## bshA N-acetyl-alpha-D-glucosaminyl L-malate synthase in Bacillus subtilis

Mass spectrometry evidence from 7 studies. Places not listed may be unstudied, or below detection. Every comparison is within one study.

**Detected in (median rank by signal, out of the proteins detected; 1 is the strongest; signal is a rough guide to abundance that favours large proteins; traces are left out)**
• cultured cells; #640 of 1700 (4 studies, 520 to 950)
• pellicle biofilm; #950 of 2500 (1 study)
• spores and germinating cells; #810 of 1500 (1 study)
• spores; #930 of 1800 (1 study)

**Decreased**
• 20 h vs 8 h of biofilm growth — pellicle biofilm of Bacillus subtilis NCIB 3610 — 1.8× (n=3)
• 32 h vs 8 h of biofilm growth — pellicle biofilm of Bacillus subtilis NCIB 3610 — 2.1× (n=3)